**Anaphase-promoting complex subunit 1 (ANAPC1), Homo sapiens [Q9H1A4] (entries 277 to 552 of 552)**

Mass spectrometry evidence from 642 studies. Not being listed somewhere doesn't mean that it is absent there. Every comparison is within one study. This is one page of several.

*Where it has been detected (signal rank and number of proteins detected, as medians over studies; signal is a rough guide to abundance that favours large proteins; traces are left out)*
  LX-2 cells — no. 3600 of 7300 (2 studies, 3300 to 4000)
  iPSC-derived retinal pigment epithelium — no. 3700 of 7600 (1 study)
  iPSC-derived macrophages — no. 4000 of 9100 (1 study)
  ChiPS4 cells — no. 2600 of 3900 (1 study)
  cholangiocytes — no. 3700 of 7500 (1 study)
  TT cells — no. 3900 of 8100 (1 study)
  SK-N-BE(2) cells (Homo sapiens with Human alphaherpesvirus 3) — no. 3200 of 5600 (1 study)
  NCI-H1975 cells — no. 3800 of 7900 (1 study)
  iPSC-derived astrocytes — no. 3600 of 6800 (3 studies, 3300 to 4700)
  RPE1 cells — no. 3100 of 5100 (2 studies, 3000 to 3100)
  LP-1 cells — no. 3900 of 8100 (1 study)
  pleura — no. 3200 of 5500 (1 study)
  iPSC-derived myoblasts — no. 3300 of 5700 (1 study)
  HUVEC — no. 3800 of 7500 (4 studies, 3400 to 4500)
  medulloblastoma tumor — no. 4000 of 8300 (1 study)
  iPSC-derived microglia — no. 3600 of 6700 (2 studies, 3500 to 3600)
  colorectal tumor — no. 3900 of 8000 (2 studies, 3100 to 4700)
  mammary xenograft tumor (Homo sapiens with Mus musculus) — no. 4000 of 8100 (1 study)
  acute myeloid leukemia cells — no. 2900 of 4300 (1 study)
  VL-17A cells — no. 3400 of 6100 (1 study)
  MV4-11 cells — no. 3600 of 6700 (5 studies, 2100 to 3900)
  SNU-387 cells — no. 3500 of 6300 (2 studies, 2600 to 4400)
  lung — no. 4400 of 9800 (2 studies, 3100 to 5600)
  HMy2.C1R cells — no. 3900 of 7700 (1 study)
  Huh1 cells — no. 3400 of 5900 (2 studies, 2400 to 4400)
  colon organoids — no. 3300 of 5400 (2 studies, 1600 to 4900)
  neural progenitor cells — no. 3900 of 7500 (2 studies, 3600 to 4100)
  BT40 cells — no. 3100 of 4600 (1 study)
  Calu-3 cells — no. 3900 of 7400 (2 studies, 2900 to 4800)
  T2 cells — no. 3100 of 4700 (1 study)
  dermal fibroblasts — no. 3500 of 6100 (4 studies, 900 to 4100)
  choroid plexus organoids — no. 3600 of 6300 (1 study)
  granulosa cells — no. 3100 of 4600 (1 study)
  astrocytes — no. 3400 of 5600 (1 study)
  low-grade serous ovarian carcinoma cell lines — no. 3400 of 5500 (1 study)
  colorectal cancer organoids — no. 3600 of 6300 (2 studies, 3300 to 4000)
  CD4+ CAR-T cells — no. 3300 of 5100 (1 study)
  LPS141 cells — no. 4200 of 8200 (1 study)
  THP-1 macrophages — no. 3200 of 4900 (3 studies, 3200 to 3600)
  OPM-2 cells — no. 4100 of 8100 (1 study)
  HFFF-TERT fibroblasts (Homo sapiens with Human betaherpesvirus 5) — no. 3600 of 6200 (1 study)
  SK-OV-3 cells — no. 3200 of 4800 (1 study)
  hepatic stellate cells — no. 3700 of 6400 (1 study)
  Mast97 cells — no. 4300 of 8700 (1 study)
  Panc-1 cells — no. 3800 of 6600 (5 studies, 2200 to 4100)
  IGROV1 cells — no. 3300 of 5200 (1 study)
  iPSC-derived endothelial cells — no. 3800 of 6700 (1 study)
  WM239A cells — no. 3900 of 7200 (1 study)
  astrocytes (Homo sapiens with Severe acute respiratory syndrome coronavirus 2) — no. 3500 of 5600 (1 study)
  exocrine pancreas — no. 3800 of 6700 (1 study)
  LNCaP AI cells — no. 3800 of 6700 (1 study)
  JHOC-5 cells — no. 3900 of 6900 (2 studies, 3400 to 4300)
  OVSAHO cells — no. 3300 of 5000 (1 study)
  SK-MEL-2 cells — no. 3800 of 6600 (1 study)
  differentiated neural progenitor cells — no. 3600 of 5900 (1 study)
  iPSC-derived cardioids — no. 3200 of 4600 (1 study)
  NCI-H660 cells — no. 4600 of 9500 (1 study)
  SW1990 cells — no. 4000 of 7000 (1 study)
  astrocytes (Homo sapiens with Human immunodeficiency virus 1 with Severe acute respiratory syndrome coronavirus 2) — no. 3500 of 5600 (1 study)
  MFM223 and MDA-MB-231 cells — no. 4000 of 6900 (1 study)
  dermal lymphatic endothelial cells — no. 3200 of 4600 (1 study)
  esophagus — no. 3700 of 5900 (2 studies, 3500 to 3800)
  coronary artery endothelial cells — no. 3300 of 4800 (1 study)
  ES-2 cells — no. 3300 of 4800 (1 study)
  NCI-H2030 cells — no. 3600 of 5600 (2 studies, 3300 to 3900)
  synovial fibroblasts — no. 3700 of 6000 (1 study)
  KM12C cells — no. 4000 of 6800 (1 study)
  NIH:OVCAR-3 cells — no. 3400 of 4900 (1 study)
  mobilized peripheral blood CD34+ cells — no. 4400 of 8300 (1 study)
  MRC-5 cells (Homo sapiens with Simian adenovirus Y25 with Severe acute respiratory syndrome coronavirus 2) — no. 3700 of 5900 (1 study)
  brain endothelial cells — no. 4500 of 8500 (1 study)
  iPSC-derived dopaminergic neurons — no. 4500 of 8800 (1 study)
  aortic endothelial cells — no. 4500 of 8600 (1 study)
  PNT1A cells — no. 3500 of 5300 (1 study)
  DAOY cells — no. 4100 of 7000 (1 study)
  MRC-5 cells — no. 3700 of 5900 (1 study)
  cerebral organoids — no. 3800 of 6100 (4 studies, 3100 to 4300)
  enteroids — no. 3900 of 6300 (1 study)
  memory T cells — no. 3700 of 5500 (1 study)
  lung endothelial cells — no. 4500 of 8500 (1 study)
  pancreatic islets — no. 4100 of 6900 (1 study)
  KM12SM cells — no. 4000 of 6700 (1 study)
  Hs 578T cells — no. 3700 of 5600 (2 studies, 3600 to 3800)
  ovarian tumor — no. 4500 of 8100 (2 studies, 4000 to 4900)
  kidney endothelial cells — no. 4600 of 8500 (1 study)
  retinal pigment epithelium — no. 4200 of 7100 (1 study)
  OV231 cells — no. 4200 of 7200 (1 study)
  cardiac organoids — no. 4100 of 6600 (1 study)
  peripheral blood AML blasts — no. 3800 of 5500 (1 study)
  cardiac endothelial cells — no. 4700 of 8400 (1 study)
  leukemic stem/progenitor cells — no. 4500 of 7800 (1 study)
  peripheral blood leukemia cells — no. 3800 of 5600 (3 studies, 3300 to 3900)
  HFFF2 cells — no. 4200 of 6700 (1 study)
  KCNR cells — no. 4800 of 8700 (1 study)
  BJ-5ta cells — no. 4100 of 6400 (1 study)
  prefrontal cortex — no. 4800 of 8500 (1 study)
  PEO1 cells — no. 4100 of 6300 (1 study)
  LS174T cells — no. 4000 of 6000 (1 study)
  luminal progenitor cells — no. 4000 of 5800 (1 study)
  liver endothelial cells — no. 4800 of 8400 (1 study)
  MAST109 cells — no. 4900 of 8700 (1 study)
  liver — no. 4200 of 6300 (2 studies, 3800 to 4600)
  synovial membrane — no. 4400 of 7000 (1 study)
  DKFZ-BT66 cells — no. 4000 of 5700 (1 study)
  induced hepatocytes — no. 4100 of 5900 (1 study)
  pancreatic tumor — no. 4800 of 8200 (2 studies, 4600 to 5000)
  prostate cancer cells — no. 5200 of 9600 (1 study)
  blood outgrowth endothelial cells — no. 4900 of 8300 (1 study)
  kidney — no. 4400 of 6400 (1 study)
  skin tumor — no. 4500 of 6500 (1 study)
  adrenal gland — no. 4700 of 6900 (2 studies, 4000 to 5300)
  patient-derived tumoroids — no. 4600 of 6600 (1 study)

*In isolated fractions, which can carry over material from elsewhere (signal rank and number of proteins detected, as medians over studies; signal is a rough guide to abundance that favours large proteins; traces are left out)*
  HEK293 cells, chromatin — no. 430 of 4500 (1 study)
  foreskin fibroblasts, nucleus — no. 670 of 4500 (1 study)
  HAP1 cells, nucleus — no. 650 of 2400 (1 study)
  K562 cells, NP-40-soluble fraction — no. 1000 of 5400 (1 study)
  Huh7 cells, nucleus — no. 930 of 4200 (1 study)
  HCT116 cells, nucleus — no. 1100 of 4700 (1 study)
  fibroblasts, nucleus (Homo sapiens with Murine respirovirus) — no. 1500 of 6600 (1 study)
  Huh7 cells, cytoplasm — no. 1400 of 5700 (1 study)
  fibroblasts, nucleus — no. 1600 of 6600 (1 study)
  naive pluripotent stem cells, chromatin — no. 1600 of 5600 (1 study)

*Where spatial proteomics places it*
  nucleus — U2OS cells, NCI-H727 cells
  cytosol — NCI-H1975 cells, NCI-H2009 cells

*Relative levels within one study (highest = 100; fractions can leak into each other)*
  U-937 cells 100, THP-1 cells 94, MM6 cells 93, SIG-M5 cells 91, down to SET-2 cells 48
  SK-MEL-3 cells 100, G-361 cells 85, SK-MEL-1 cells 84, SH-4 cells 82, down to RPMI-7951 cells 44
  KYSE-270 cells 100, SU.86.86 cells 93, COR-L24 cells 53, TT cells 46
  PLC/PRF/5 cells 100, HuH-6 cells 62, HepG2 cells 54, Huh7 cells 53, down to HLE cells 39
  MIA PaCa-2 cells 100, Panc 10.05 cells 97, PANC-1 cells 93, AsPC-1 cells 64, down to SW1990 cells 32
  PLC/PRF/5 cells 100, Huh-6 cells 63, HepG2 cells 54, Huh7 cells 54, down to HLE cells 39
  fractions of neural stem cells: nucleus 100, whole 29, cytosol 23
  fractions of MDA-MB-231 cells: small extracellular vesicles 100, blebbisomes 50, large extracellular vesicles 41, motile vesicles 37

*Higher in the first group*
  EBV infection (4 days) vs uninfected, in primary B cells isolated from human peripheral blood and cultured: 1.5× (n=3)
  EBV infection (7 days) vs uninfected, in primary B cells isolated from human peripheral blood and cultured: 1.4× (n=3)
  EBV infection (14 days) vs uninfected, in primary B cells isolated from human peripheral blood and cultured: 1.5× (n=3)
  EBV infection (28 days) vs uninfected, in primary B cells isolated from human peripheral blood and cultured: 1.4× (n=3)
  iPSC 201B7 vs parental dermal fibroblasts, in human induced pluripotent stem cells 201B7 vs human dermal fibroblasts HDF1388 in culture: 1.9× (n=3)
  hypoxia (1% O2, 48 h) then 5-day normoxic recovery vs normoxia at day 25, in iPSC-derived kidney organoids at day 25 of differentiation: 1.9× (n=4)
  hepatocellular carcinoma tumor vs adjacent non-tumor tissue, in liver tissue from patients with hepatocellular carcinoma: 3.7× (n=124)
  squamous cell carcinoma vs adenocarcinoma, in primary non-small cell lung tumours from patients: 1.8× (n=24)
  wild-type CXCR4 overexpression vs control, in human MDA-MB-231 breast cancer cells: 5.7× (n=3)
  48 h after enzymatic dissociation vs undissociated monolayer, in human induced pluripotent stem cell-derived retinal pigment epithelium monolayers: 1.4× (n=3)
  MVA infection (12 h) vs mock-infected (12 h), in PMA-differentiated human THP-1 macrophages: 1.4× (n=2)
  MVA infection with cytosine arabinoside (12 h) vs mock-infected (12 h), in PMA-differentiated human THP-1 macrophages: 1.4× (n=2)

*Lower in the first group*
  PeS-9 (4 µM, 48 h) vs DMSO vehicle, in human 22Rv1 prostate cancer cells: 7.4× (n=3)
  dBET6-resistant vs parental, in human A1847 ovarian cancer cells: 2× (n=4)
  NS1 G184R vs NS1 G184 virus (dsRNA-binding mutant, F103/M106 background), in human A549 cells: 1.6× (n=6)
  day 43 vs day 0 of differentiation, in human cerebral organoids derived from stem cells: 1.3× (n=4)
  day 70 vs day 0 of differentiation, in human cerebral organoids derived from stem cells: 1.6× (n=4)
  day 120 vs day 0 of differentiation, in human cerebral organoids derived from stem cells: 1.5× (n=4)
  cortical organoids (IDMA medium) vs undifferentiated iPSCs, in 10-week cortical organoids differentiated from human induced pluripotent stem cells vs human induced pluripotent stem cells (UCLiOO017-A-1 line): 19× (n=3)
  cortical organoids (BrainPhys medium) vs undifferentiated iPSCs, in 10-week cortical organoids differentiated from human induced pluripotent stem cells vs human induced pluripotent stem cells (UCLiOO017-A-1 line): 22× (n=3)
  ATPAF1, ATPAF2 and FMC1 triple knockout vs wild type, in mitoplasts from human HEK293 cells: 1.7× (n=2)
  chronic heat stress 39 °C for 4 days vs 37 °C, Hsp90α knockout, in human HEK293T cells: 1.6× (n=3)
  HCMV infection (48 h) vs mock, in wild-type cells, in human HFF-1 foreskin fibroblasts: 1.7× (n=4)
  HCMV infection (72 h) vs mock, in wild-type cells, in human HFF-1 foreskin fibroblasts: 1.8× (n=4)
  miR-940 overexpression vs control pre-miR transfection, in human HT-1080 fibrosarcoma cells: 1.5× (n=4)
  DMAG-17 (3 days) vs untreated, in proliferative early-passage human IMR90 lung fibroblasts: 2.1× (n=3)
  induced hepatocytes vs iPSCs, both control, in induced hepatocytes differentiated from human iPSCs in culture vs human induced pluripotent stem cells: 1.6× (n=5)
  day 1 vs day 0 of neuronal differentiation, in H9 human embryonic stem cells differentiating into induced neurons by NGN2 induction: 1.3× (n=2)
  day 2 vs day 0 of neuronal differentiation, in H9 human embryonic stem cells differentiating into induced neurons by NGN2 induction: 1.4× (n=2)
  day 6 vs day 0 of neuronal differentiation, in H9 human embryonic stem cells differentiating into induced neurons by NGN2 induction: 1.4× (n=2)
  day 8 vs day 0 of neuronal differentiation, in H9 human embryonic stem cells differentiating into induced neurons by NGN2 induction: 1.5× (n=2); this study has 2 more such comparisons
  9 days of differentiation vs undifferentiated iPSCs, in human iPSC-derived NGN2-induced glial-free excitatory neurons (igNeurons) differentiated from iPSCs: 2.2× (n=3)
  day 40 neurons vs undifferentiated iPSCs, in human iPSC-derived NGN2-induced glial-free excitatory neurons (igNeurons) differentiated from iPSCs: 2.7× (n=3)
  day 7 of neuronal induction vs undifferentiated iPSCs, in human iPSC-derived cells carrying doxycycline-inducible NGN2, cultured feeder-free: 1.8× (n=3)
  day 14 of neuronal induction vs undifferentiated iPSCs, in human iPSC-derived cells carrying doxycycline-inducible NGN2, cultured feeder-free: 1.5× (n=3)
  day 60 vs day 5 of maturation, wild type, in human iPSC-derived cardiomyocytes: 20× (n=3)
  day 60 vs day 5 of maturation, cTnC D65A mutant, in human iPSC-derived cardiomyocytes: 11× (n=3)
  iPSC-derived endothelial cells (day 21) vs undifferentiated iPSCs, in human iPSC-derived endothelial cells vs human induced pluripotent stem cells: 2.4× (n=3)
  day 17 of differentiation vs day 0, in human induced pluripotent stem cells differentiated into keratinocytes in culture: 2.3× (n=5)
  day 7 of neuronal differentiation vs undifferentiated iPSCs, in human KOLF2.1J iPSCs differentiated into neurons in culture: 1.8× (n=5)
  day 10 of neuronal differentiation vs undifferentiated iPSCs, in human KOLF2.1J iPSCs differentiated into neurons in culture: 2.4× (n=5)
  day 14 of neuronal differentiation vs undifferentiated iPSCs, in human KOLF2.1J iPSCs differentiated into neurons in culture: 2.3× (n=5)
  day 21 of neuronal differentiation vs undifferentiated iPSCs, in human KOLF2.1J iPSCs differentiated into neurons in culture: 2.3× (n=5)
  day 28 of neuronal differentiation vs undifferentiated iPSCs, in human KOLF2.1J iPSCs differentiated into neurons in culture: 3.4× (n=5)
  day 5 vs day 0 of doxycycline-induced NGN3 differentiation, in human NGN3-inducible iPSC-derived neurons (NGN3m line) differentiated in culture: 1.7× (n=3)
  day 5 vs day 3 of doxycycline-induced NGN3 differentiation, in human NGN3-inducible iPSC-derived neurons (NGN3m line) differentiated in culture: 2× (n=3)
  day 4 of differentiation vs day 0 iPSCs, in human Ff-I01 iPSCs differentiated into hepatocyte-like cells in 2D culture: 1.6× (n=2)
  day 7 of differentiation vs day 0 iPSCs, in human Ff-I01 iPSCs differentiated into hepatocyte-like cells in 2D culture: 2.1× (n=3)
  day 9 of differentiation vs day 0 iPSCs, in human Ff-I01 iPSCs differentiated into hepatocyte-like cells in 2D culture: 2.2× (n=3)
  day 11 of differentiation vs day 0 iPSCs, in human Ff-I01 iPSCs differentiated into hepatocyte-like cells in 2D culture: 2.3× (n=3); this study has 3 more such comparisons
  PMA vs untreated, in SNORD91A-inactivated cells, in human K562 cells with SNORD91A gene inactivated: 1.6× (n=4)
  day 15 of differentiation vs day 0, wild type, in human LUHMES cells differentiated towards neurons in culture: 2.1× (n=3)
  co-culture with neural progenitor cells vs spheroids alone, in human MCF-7 breast cancer cells FACS-sorted from 3D spheroids: 1.4× (n=4)
  radioresistant vs parental (radiosensitive), in human MDA-MB-231 triple-negative breast cancer cells: 1.6× (n=3)
  day 3 vs day 0 of neuronal induction, 2D culture, in human ReNcell neural stem cells differentiated into neurons: 1.4× (n=2)
  day 8 vs day 0 of neuronal induction, 2D culture, in human ReNcell neural stem cells differentiated into neurons: 1.5× (n=2)
  day 18 vs day 0 of neuronal induction, 2D culture, in human ReNcell neural stem cells differentiated into neurons: 1.5× (n=2)
  retinoic acid (7 days) vs vehicle, in human SH-SY5Y neuroblastoma cells: quantified only in vehicle 7 d (n=3)
  FT671 vs DMSO, undifferentiated, in human SH-SY5Y neuroblastoma cells: 1.6× (n=3)
  aging vs control, in human WI-38 fibroblast cells: 1.4×

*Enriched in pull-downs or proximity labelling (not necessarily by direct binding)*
  FLAG-SPSB1 pull-down vs empty vector pull-down, in anti-FLAG pull-downs from human 293FT cells: quantified only in SPSB1 bait (n=4)
  3xFLAG-AMBRA1 pull-down vs 3xFLAG alone, both with pevonedistat, in anti-FLAG pull-downs from human CHLA-06 atypical teratoid rhabdoid tumor cells: 2.2× (n=5)
  RAF1 catalytic domain-TurboID vs GFP-TurboID, both in full medium, in streptavidin pull-downs of biotinylated proteins from human cells with doxycycline-inducible TurboID fusions: 2.3× (n=3)
  RAF1 catalytic domain-TurboID vs GFP-TurboID, both serum starved for 20 h, in streptavidin pull-downs of biotinylated proteins from human cells with doxycycline-inducible TurboID fusions: 2.4× (n=3)
  RAF1 catalytic domain-TurboID vs GFP-TurboID, both amino acid starved for 30 min, in streptavidin pull-downs of biotinylated proteins from human cells with doxycycline-inducible TurboID fusions: 2.1× (n=3)
  PLK1-3HA pull-down vs control pull-down, in anti-HA pull-downs from human cultured cells arrested in mitosis with nocodazole and treated with BI-2536: 5.6× (n=6)
  IQGAP3 promoter region 1 DNA pull-down vs control pull-down, in biotinylated DNA pull-downs from nuclear extracts of human glioblastoma stem cells: 8.6× (n=2)
  IQGAP3 promoter region 2 DNA pull-down vs control pull-down, in biotinylated DNA pull-downs from nuclear extracts of human glioblastoma stem cells: 10× (n=2)
  anti-IGF2BP3 pull-down vs control IgG, DMSO vehicle, in anti-IGF2BP3 or control IgG immunoprecipitates from human HCT116 cells: 20× (n=3)
  anti-IGF2BP3 pull-down vs control IgG, tunicamycin, in anti-IGF2BP3 or control IgG immunoprecipitates from human HCT116 cells: 22× (n=3)
  anti-IGF2BP3 pull-down with RNase wash vs control IgG, DMSO vehicle, in anti-IGF2BP3 or control IgG immunoprecipitates from human HCT116 cells: 32× (n=3)
  eGFP-FAN1 pull-down vs parental cells without GFP-FAN1, in GFP-Trap pull-downs from nuclear-enriched extracts of human HEK293 Flp-In T-REx cells: quantified only in eGFP-FAN1 bait (n=4)
  HA-miniTurboID-DPP9 S730A pull-down vs cells without bait, both with thapsigargin, in streptavidin pull-downs of biotinylated proteins from human HEK293 DPP9 knockout Flp-In T-REx cells: 7.4× (n=2)
  BirA*-LSD1 pull-down vs BirA*-NLS, in streptavidin pull-downs from human HEK293T cells transiently expressing BirA* fusion proteins: 2.9× (n=3)
  BirA*-CoREST1 pull-down vs BirA*-NLS, in streptavidin pull-downs from human HEK293T cells transiently expressing BirA* fusion proteins: 2.3× (n=3)
  H1.2 pull-down vs empty beads, in Strep-Tactin pull-downs from human HEK293T cell lysate: 80× (n=3)
  Strep-tagged ubiquitin pull-down vs empty beads, in Strep-Tactin pull-downs from human HEK293T whole cell extract: 4.1× (n=3)
  TurboID-FOXD1 pull-down vs TurboID alone, in streptavidin pull-downs from human 293T cells expressing TurboID: 5.3× (n=3)
  TurboID::SQSTM1 pull-down vs TurboID alone, in streptavidin pull-downs of biotinylated proteins from human HEK-293T cells transduced with lentiviral constructs: 3.8× (n=4)
  ATG7(2) pull-down vs empty vector pull-down, in anti-FLAG pull-downs from human Huh7 cells: quantified only in ATG7(2) bait (n=3)
  anti-DCAF1 pull-down vs IgG pull-down, VPR08 (300)-treated cells, in immunoprecipitates from human JJN3 myeloma cells: 2.4× (n=3)
  ARNTL pull-down vs IgG, cells in FBS, in RIME pull-downs from human LNCaP prostate cancer cells: 2.2× (n=4)
  ARNTL pull-down vs IgG, cells treated with enzalutamide for 48 h, in RIME pull-downs from human LNCaP prostate cancer cells: 2.8× (n=4)
  CXXC1 pull-down vs IgG control, in anti-IgG, anti-CXXC1 and anti-SETD1 immunoprecipitations from human multiple myeloma cells: quantified only in CXXC1 IP (n=4)
  YFP-PML pull-down vs wild-type control pull-down, both untreated, in anti-GFP nanobody pull-downs from nuclear extracts of human U2OS cells: 2.1× (n=4)
  RPA70 pull-down vs IgG control, in anti-RPA70 immunoprecipitates from FACS-sorted G1-phase human U-2 OS FUCCI cells vs anti-IgG control immunoprecipitates from FACS-sorted G1-phase human U-2 OS FUCCI cells: quantified only in RPA70 IP (n=4)
  H3K9me3-targeted ProtA-Turbo vs IgG-targeted control, in streptavidin pull-downs after antibody-targeted ProtA-Turbo biotinylation in human U937 cells: 5× (n=3)

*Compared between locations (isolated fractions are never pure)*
  nucleus vs cytosol, resting cells, in Homo sapiens CD4+ T cells: 1.6× higher (n=3)
  fibroblasts vs iPSCs, in Homo sapiens: 1.4× lower (n=3)
  nuclear vs cytoplasmic fraction, mock-infected, in Homo sapiens foreskin fibroblasts: 6.1× higher (n=3)
  HT-29 cells vs iPSCs, in Homo sapiens: 1.5× lower (n=3)
  HUVECs vs iPSCs, in Homo sapiens: 1.8× lower (n=3)
  liver sinusoidal endothelial cells vs hepatocytes, in Homo sapiens: 2.8× higher (n=3)
  MoVes vs small EVs, in extracellular vesicles from human MDA-MB-231 breast cancer cells: 2.7× lower (n=3)
  nucleus vs whole cell input, in human neural stem cells: 3.1× higher (n=4)
  nucleus vs cytosol, in human neural stem cells: 3.6× higher (n=4)

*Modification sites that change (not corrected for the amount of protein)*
  S1347 phosphorylation (Q9H1A4): cisplatin for 24 h vs untreated, V5-CT45 cells, in human OVCAR5 ovarian cancer cells: 1.5× lower (n=4)
  S333 phosphorylation (Q9H1A4): cisplatin for 24 h vs untreated, V5-CT45 cells, in human OVCAR5 ovarian cancer cells: 3.1× lower (n=4)
  S341 phosphorylation (Q9H1A4): 10% serum (10 min) vs untreated, in human HaCaT cells: 16× lower (n=4)
  S343 phosphorylation (Q9H1A4): USP7 inhibitor (4 h) vs untreated, in human retinal pigment epithelial cells: 1.5× higher (n=2)
  S343 phosphorylation (Q9H1A4): okadaic acid vs untreated, in human retinal pigment epithelial cells: 3.6× higher (n=3)
  S355 phosphorylation (Q9H1A4): LB-100 (4 µM, 12 h) vs untreated, in human SW-480 colorectal adenocarcinoma cells: 4.5× higher (n=4)
  S355 and/or S362 phosphorylation (Q9H1A4): CT45 siRNA vs control siRNA, untreated, in human 59M ovarian cancer cells: 1.6× higher (n=4)
  S362 phosphorylation (Q9H1A4): cisplatin for 24 h vs untreated, V5-CT45 cells, in human OVCAR5 ovarian cancer cells: 1.9× higher (n=4)
  S362 phosphorylation (Q9H1A4): LB-100 (4 µM, 12 h) vs untreated, in human SW-480 colorectal adenocarcinoma cells: 5.6× higher (n=4)
  S372 phosphorylation (Q9H1A4): CT45 siRNA vs control siRNA, untreated, in human 59M ovarian cancer cells: 2.1× higher (n=4)
  S377 phosphorylation (Q9H1A4): SARS-CoV-2 infection (24 h) vs mock, in human A549-ACE2 cells: 2.7× lower (n=3)
  S377 phosphorylation (Q9H1A4): Salmonella infection (30 min) vs uninfected, in human HCT116 cells: 1.9× lower (n=3)
  S377 phosphorylation (Q9H1A4): Salmonella infection (2 h) vs uninfected, in human HCT116 cells: 2× lower (n=3)
  S377 phosphorylation (Q9H1A4): MRTX1257 (24 h) vs DMSO, in human MIA PaCa-2 pancreatic cancer cells: 1.3× lower (n=4)
  S377 phosphorylation (Q9H1A4): okadaic acid vs untreated, in human retinal pigment epithelial cells: 1.4× higher (n=3)
  S377 phosphorylation (Q9H1A4): DYRK1A(WT)-SFB overexpression vs parental, in human RPE-1 retinal pigment epithelial cells: 1.6× lower (n=4)
  S377 phosphorylation (Q9H1A4): kinase-dead DYRK1A(K188R)-SFB vs wild-type DYRK1A-SFB overexpression, in human RPE-1 retinal pigment epithelial cells: 1.8× higher (n=4)
  S377 phosphorylation (Q9H1A4): LB-100 (4 µM, 12 h) vs untreated, in human SW-480 colorectal adenocarcinoma cells: 1.5× higher (n=4)
  S51 phosphorylation (Q9H1A4): 10% serum (10 min) vs untreated, in human ML-1 cells: 2.8× lower (n=4)
  S547 and/or S555 phosphorylation (Q9H1A4): 14H SGK inhibitor vs DMSO, both with IGF1, in human HEK293 cells: 1.6× higher (n=3)
  S555 phosphorylation (Q9H1A4): 10% serum (10 min) vs untreated, in human cardiac myocytes (HCM) in culture: 2.5× higher (n=4)
  S555 phosphorylation (Q9H1A4): 10% serum (10 min) vs untreated, in human DLD-1 cells: 2.1× higher (n=4)
  S555 phosphorylation (Q9H1A4): 10% serum (10 min) vs untreated, in human HaCaT cells: 3.6× higher (n=4)
  S563 phosphorylation (Q9H1A4): 14H SGK inhibitor vs DMSO, both with IGF1, in human HEK293 cells: 1.7× higher (n=3)
  S563 phosphorylation (Q9H1A4): 10% serum (10 min) vs untreated, in human ML-1 cells: 1.7× lower (n=4)
  S563 phosphorylation (Q9H1A4): copanlisib (24 h) vs vehicle control (24 h), in human pancreatic ductal adenocarcinoma cells: 2.3× lower (n=3)
  S563 phosphorylation (Q9H1A4): copanlisib plus subasumstat (24 h) vs vehicle control (24 h), in human pancreatic ductal adenocarcinoma cells: 1.9× lower (n=3)
  S686 phosphorylation (Q9H1A4): activation for 6 h vs unstimulated, in human Jurkat T cells: 2.3× higher (n=3)
  S686 phosphorylation (Q9H1A4): copanlisib plus subasumstat (24 h) vs vehicle control (24 h), in human pancreatic ductal adenocarcinoma cells: 1.7× lower (n=3)
  S688 phosphorylation (Q9H1A4): 30 min anti-IgM stimulation vs unstimulated, both with DMSO solvent, in human BL-2 Burkitt lymphoma cells: 1.8× higher (n=2)
  S688 phosphorylation (Q9H1A4): activation for 15 min vs unstimulated, in human Jurkat T cells: 1.7× higher (n=3)
  S688 phosphorylation (Q9H1A4): activation for 6 h vs unstimulated, in human Jurkat T cells: 2.2× higher (n=3)
  S688 phosphorylation (Q9H1A4): activation for 18 h vs unstimulated, in human Jurkat T cells: 2.2× higher (n=3)
  S688 phosphorylation (Q9H1A4): SCF (8 min) vs untreated, in human skin-derived mast cells cultured from skin: 2.4× higher (n=3)
  S688 phosphorylation (Q9H1A4): SCF (30 min) vs untreated, in human skin-derived mast cells cultured from skin: 3.4× higher (n=3)
  S688 phosphorylation (Q9H1A4): SCF (8 min) vs untreated, in human skin-derived mast cells cultured from foreskin tissue: 2.7× higher (n=3)
  S688 phosphorylation (Q9H1A4): SCF (30 min) vs untreated, in human skin-derived mast cells cultured from foreskin tissue: 3.4× higher (n=3)
  S688 phosphorylation (Q9H1A4): 8 days vs 0 min of differentiation, in human pluripotent stem cells differentiating into cerebral organoids: 1.4× lower (n=4)
  S731 phosphorylation (Q9H1A4): 10% serum (10 min) vs untreated, in human BT-474 cells: 2.8× lower (n=4)
  S731 phosphorylation (Q9H1A4): 10% serum (10 min) vs untreated, in human cardiac myocytes (HCM) in culture: 33× lower (n=4)
  S731 phosphorylation (Q9H1A4): 10% serum (10 min) vs untreated, in human DLD-1 cells: 2.1× lower (n=4)
  S731 phosphorylation (Q9H1A4): 10% serum (10 min) vs untreated, in human ML-1 cells: 3.4× lower (n=4)
  T520 phosphorylation (Q9H1A4): 10% serum (10 min) vs untreated, in human MIA PaCa-2 cells: 36× lower (n=4)
  T530 phosphorylation (Q9H1A4): SCF (8 min) vs untreated, in human skin-derived mast cells cultured from skin: 2.6× higher (n=3)
  T530 phosphorylation (Q9H1A4): SCF (30 min) vs untreated, in human skin-derived mast cells cultured from skin: 2.7× higher (n=3)
  T530 phosphorylation (Q9H1A4): SCF (8 min) vs untreated, in human skin-derived mast cells cultured from foreskin tissue: 2.6× higher (n=3)
  T530 phosphorylation (Q9H1A4): SCF (30 min) vs untreated, in human skin-derived mast cells cultured from foreskin tissue: 2.7× higher (n=3)
  Y571 phosphorylation (Q9H1A4): 10% serum (10 min) vs untreated, in human HaCaT cells: 6.2× higher (n=4)